## Homo sapiens DHX33 (ATP-dependent RNA helicase DHX33) (entries 1 to 189 of 379)

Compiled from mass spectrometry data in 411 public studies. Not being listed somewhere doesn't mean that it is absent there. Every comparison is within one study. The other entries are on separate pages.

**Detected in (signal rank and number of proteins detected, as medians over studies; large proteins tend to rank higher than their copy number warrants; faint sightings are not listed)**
blastocyst: #470 of 5800 (1 study)
LP-1 cells: #560 of 8100 (1 study)
OPM-2 cells: #1000 of 8100 (1 study)
CHP-212 cells: #590 of 1900 (1 study)
Burkitt lymphoma tumor: #1100 of 4900 (1 study)
HEK293 Flp-In cells: #1600 of 8400 (1 study)
D283 Med cells: #1900 of 9600 (1 study)
JJN-3 cells: #1800 of 8400 (1 study)
fibroblasts (Homo sapiens with Human betaherpesvirus 5): #1600 of 6900 (1 study)
SK-BR-3 cells: #1500 of 5600 (1 study)
KM12 cells: #1800 of 6700 (1 study)
K029A cells: #1800 of 6600 (1 study)
MEL202 R625G-DEG cells: #2000 of 7900 (1 study)
LS180 cells: #2400 of 11000 (1 study)
MelJuSo cells: #2100 of 6700 (1 study)
VL-17A cells: #2000 of 6100 (1 study)
Flp-In T-REx 293 cells: #2300 of 8300 (1 study)
LS174T cells: #2100 of 6000 (1 study)
renal proximal tubular epithelial cells (Homo sapiens with BK polyomavirus): #2400 of 7500 (1 study)
1321N1 cells: #2800 of 11000 (1 study)
osteosarcoma cells: #2300 of 7100 (1 study)
SK-MEL-28 cells: #2900 of 11000 (1 study)
renal proximal tubular epithelial cells: #2400 of 7500 (1 study)
NCI-H929 cells: #2600 of 8500 (1 study)
A549 cells (Homo sapiens with Influenza A virus): #2700 of 8800 (2 studies, 2000 to 3400)
RKO cells: #2300 of 6100 (6 studies, 1500 to 3700)
NALM-6 cells: #2600 of 8100 (1 study)
embryoid bodies: #2500 of 7200 (1 study)
iPSC-derived neurons: #2600 of 7500 (2 studies, 1700 to 3500)
HL-60 cells: #2300 of 5500 (4 studies, 1200 to 3200)
urothelial cells (Homo sapiens with BK polyomavirus): #2700 of 7500 (1 study)
SW620 cells: #2600 of 6800 (3 studies, 2200 to 3600)
MM.1S cells: #2600 of 6900 (4 studies, 2100 to 3800)
KCNR cells: #2900 of 8700 (1 study)
urothelial cells: #2800 of 7500 (1 study)
Flp-In 293 cells: #2800 of 7700 (1 study)
RC-K8 cells: #2900 of 7800 (1 study)
pancreatic cancer cells: #2500 of 5900 (2 studies, 2200 to 2800)
BLM cells: #2900 of 7700 (1 study)
HD-MB03 cells: #2200 of 4300 (2 studies, 2100 to 2200)
KYSE-270 cells: #3000 of 8300 (1 study)
TEX cells: #2700 of 6800 (1 study)
HT-1080 cells: #3100 of 8500 (2 studies, 2900 to 3200)
MDA-MB-231-LM2 cells: #2500 of 5600 (1 study)
NCI-H1568 cells: #2800 of 7200 (1 study)
giant cell tumor of bone cells: #2800 of 7000 (1 study)
CHME3 cells: #2100 of 3800 (1 study)
CD8+ CAR-T cells: #2700 of 6400 (1 study)
TIG-3 cells: #2700 of 6700 (1 study)
fibroblasts: #2800 of 7200 (2 studies, 2500 to 3200)
SU.86.86 cells: #3000 of 7900 (1 study)
N/TERT-1 keratinocytes: #2800 of 6900 (1 study)
Ramos cells: #2800 of 6600 (1 study)
U937 cells: #2700 of 6400 (3 studies, 570 to 3900)
ES-2 cells: #2400 of 4800 (1 study)
cholangiocytes: #3000 of 7500 (1 study)
KM12L4a cells: #2600 of 5600 (1 study)
PSN1 cells: #3200 of 8900 (1 study)
HCT116 cells: #2700 of 6300 (17 studies, middle half 2500 to 3500)
A549 cells (Homo sapiens with Human adenovirus C serotype 5): #2600 of 5600 (1 study)
OCI-AML3 cells: #2200 of 4200 (2 studies, 1900 to 2600)
SK-N-BE(2) cells (Homo sapiens with Human alphaherpesvirus 3): #2600 of 5600 (1 study)
MDA-MB-468 cells: #2900 of 6700 (3 studies, 2400 to 3700)
embryonic stem cells: #3000 of 7200 (5 studies, 1800 to 4500)
pluripotent stem cells: #2700 of 5600 (1 study)
induced pluripotent stem cells: #3100 of 7800 (12 studies, middle half 2500 to 3800)
Mast97 cells: #3300 of 8700 (1 study)
SUM159PT cells: #2900 of 6400 (3 studies, 1400 to 3000)
MD55A3 cells: #3200 of 7700 (1 study)
mesenchymal stem cells: #3000 of 6800 (1 study)
HEK293 cells: #3100 of 7100 (28 studies, middle half 2600 to 3700)
cultured cancer cells: #3300 of 8300 (1 study)
CD4+ T cells: #3200 of 7700 (2 studies, 1800 to 4700)
SK-MEL-147 cells: #3300 of 8000 (1 study)
Huh7 cells (Homo sapiens with Severe acute respiratory syndrome coronavirus 2): #3200 of 7600 (1 study)
Huh7 cells (Homo sapiens with MERS coronavirus): #3100 of 6900 (1 study)
MEG-01 cells: #3200 of 7300 (2 studies, 3100 to 3200)
293T cells: #3200 of 7600 (1 study)
293T cells (Homo sapiens with Severe acute respiratory syndrome coronavirus 2): #3300 of 7600 (1 study)
SW1463 cells: #3500 of 8600 (1 study)
bone marrow mesenchymal stem cells: #3100 of 7100 (1 study)
OVSAHO cells: #2700 of 5000 (1 study)
JeKo-1 cells: #2800 of 5500 (1 study)
A431 cells: #3400 of 8000 (2 studies, 3200 to 3500)
Kasumi-1 cells: #2700 of 5200 (2 studies, 2100 to 3400)
SaOS-2 cells: #2800 of 5400 (2 studies, 1800 to 3700)
HSC-6 cells: #2200 of 3200 (1 study)
GP2d cells: #3000 of 6200 (1 study)
LPS141 cells: #3100 of 6600 (1 study)
HepG2 cells: #3200 of 7000 (16 studies, middle half 2900 to 3700)
BE(2)-C cells: #3300 of 7400 (1 study)
SEM cells: #3500 of 8100 (1 study)
T-REx-293 cells: #3300 of 7100 (2 studies, 3000 to 3600)
SW480 cells: #3500 of 7900 (5 studies, 2600 to 4100)
trophectoderm-like cells: #3700 of 8600 (1 study)
MIA PaCa-2 cells: #3100 of 6100 (7 studies, 2100 to 3400)
OCI-Ly1 cells: #3500 of 7900 (1 study)
22Rv1 cells: #3000 of 6000 (3 studies, 2900 to 3700)
SCC-25 cells: #2300 of 3300 (1 study)
MAST109 cells: #3700 of 8700 (1 study)
naive pluripotent stem cells: #2600 of 4300 (1 study)
iPSC-derived cardiomyocytes: #4200 of 11000 (1 study)
T-ALL cells: #3500 of 7500 (1 study)
Huh7 cells (Homo sapiens with SARS coronavirus): #3200 of 6500 (1 study)
HEK293T cells: #3300 of 6700 (20 studies, middle half 2700 to 3700)
NIH:OVCAR-3 cells: #2800 of 4900 (1 study)
IGROV1 cells: #2900 of 5200 (1 study)
PEO1 cells: #3200 of 6300 (1 study)
HT-29 cells: #3700 of 8300 (4 studies, 2300 to 4800)
Huh7 cells: #3500 of 7500 (8 studies, middle half 3200 to 4000)
EGI-1 cells: #3100 of 5800 (1 study)
KM12SM cells: #3300 of 6700 (1 study)
KMS-34 cells: #2800 of 4700 (1 study)
NCI-H2030 cells: #3300 of 6200 (1 study)
hESC-derived organoids: #3500 of 7200 (1 study)
JHOC-5 cells: #3500 of 6900 (2 studies, 2500 to 4400)
HAP1 cells: #3500 of 7100 (9 studies, middle half 2800 to 3800)
glioma stem cells: #3900 of 8500 (2 studies, 3600 to 4100)
Jurkat cells: #3500 of 6800 (11 studies, middle half 2700 to 3900)
SK-MEL-2 cells: #3400 of 6600 (1 study)
LS1034 cells: #3800 of 7900 (1 study)
OV231 cells: #3600 of 7200 (1 study)
HMy2.C1R cells: #3700 of 7700 (1 study)
A2780 cells: #3600 of 7300 (3 studies, 3000 to 3900)
2-cell embryo: #3300 of 6100 (1 study)
germinal vesicle oocytes: #3300 of 6000 (1 study)
osteoblasts: #3600 of 7100 (1 study)
A549-ACE2 cells (Homo sapiens with Severe acute respiratory syndrome coronavirus 2): #3300 of 5700 (2 studies, 3000 to 3600)
HaCaT cells (Homo sapiens with Human alphaherpesvirus 1): #3300 of 5800 (1 study)
A549-ACE2 cells: #3300 of 5700 (2 studies, 3000 to 3600)
A375 cells: #3600 of 6800 (7 studies, 2700 to 4600)
THP-1 cells: #3400 of 6100 (9 studies, middle half 3000 to 4000)
KBM-7 cells: #3800 of 7500 (1 study)
U2OS cells: #3700 of 7400 (9 studies, middle half 3200 to 4100)
OE33 cells: #3200 of 5500 (1 study)
NCI-H1975 cells: #3900 of 7900 (1 study)
KM12C cells: #3600 of 6800 (1 study)
HCT-15 cells: #3300 of 5400 (1 study)
SK-MEL-239 cells: #3100 of 4700 (1 study)
SK-N-BE(2)-C cells: #3100 of 4700 (1 study)
OCI-AML2 cells: #3200 of 5200 (2 studies, 2500 to 4000)
foreskin fibroblasts: #3800 of 7200 (1 study)
HUVEC-CS cells: #3400 of 5900 (1 study)
H460 cells: #3600 of 6500 (1 study)
iPSC-derived cardiac cells: #3700 of 6800 (1 study)
DLD-1 cells: #4400 of 9300 (2 studies, 3500 to 5200)
SNU-423 cells: #3700 of 6600 (1 study)
H9 embryonic stem cells: #3100 of 4600 (1 study)
A549 cells: #4000 of 7700 (12 studies, middle half 3700 to 4400)
K562 cells: #3800 of 7100 (13 studies, middle half 3300 to 4200)
PLB-985 cells: #3500 of 5900 (1 study)
OVCAR-3 cells: #4300 of 8700 (2 studies, 4200 to 4400)
LM3 cells: #3300 of 5300 (1 study)
HCCLM3 cells: #3500 of 5800 (1 study)
prostate cancer cells: #4200 of 8400 (2 studies, 4000 to 4500)
MDA-MB-231 cells: #3700 of 6400 (13 studies, middle half 3300 to 3900)
SIG-M5 cells: #3600 of 5800 (1 study)
Ewing sarcoma xenograft tumors (Homo sapiens with Mus musculus): #3500 of 5600 (1 study)
LM2 cells: #4000 of 7400 (1 study)
NB1 cells: #4300 of 8300 (2 studies, 4000 to 4500)
A673 cells: #3700 of 6300 (1 study)
SH-SY5Y cells: #4300 of 8600 (8 studies, middle half 3700 to 4600)
KG-1 cells: #3600 of 6000 (1 study)
Hs 578T cells: #3600 of 5800 (1 study)
MOLT-4 cells: #3500 of 5600 (2 studies, 3200 to 3900)
OVCAR-8 cells: #3800 of 6600 (1 study)
SD-1 cells: #3600 of 5700 (1 study)
ME-1 cells: #3600 of 5800 (1 study)
Ewing sarcoma cells: #4000 of 7300 (1 study)
kidney tubular epithelial cells: #4600 of 9200 (1 study)
QBI-293 cells: #4000 of 7000 (1 study)
RS4;11 cells: #3600 of 5800 (1 study)
SCaBER cells: #3500 of 5400 (1 study)
UM-UC-3 cells: #3400 of 5200 (1 study)
SK-N-BE(2) cells: #3900 of 6600 (2 studies, 2600 to 5200)
BT-474 cells: #4200 of 7700 (2 studies, 3400 to 5100)
PC-3 cells: #4200 of 7500 (4 studies, 3700 to 4500)
RPMI-8226 cells: #3800 of 6200 (2 studies, 2800 to 4700)
MV4-11 cells: #4000 of 6700 (5 studies, 1800 to 4200)
U-87 MG cells: #4300 of 7900 (2 studies, 3600 to 5000)
AML cells: #3800 of 6200 (2 studies, 3200 to 4300)
BT-549 cells: #4100 of 7200 (2 studies, 3700 to 4600)
stem cell-derived cerebral organoids: #3600 of 5600 (1 study)
low-grade serous ovarian carcinoma cell lines: #3600 of 5500 (1 study)
PANC-1 cells: #4200 of 7200 (4 studies, 3900 to 5200)
LNCaP AI cells: #4000 of 6700 (1 study)
Merkel cell carcinoma xenograft tumor (Homo sapiens with Mus musculus): #5100 of 11000 (1 study)
CaOV3 cells: #3500 of 5000 (1 study)
tumor pericytes: #3700 of 5600 (1 study)